# APZ42_028774 (Staphylococcal nuclease domain-containing protein) in Daphnia magna

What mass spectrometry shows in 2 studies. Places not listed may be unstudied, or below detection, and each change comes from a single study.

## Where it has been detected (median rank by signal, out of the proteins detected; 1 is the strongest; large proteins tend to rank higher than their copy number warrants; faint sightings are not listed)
whole organism: #57 of 2300 (1 study)
gut: #240 of 5000 (1 study)
whole body: #240 of 4400 (1 study)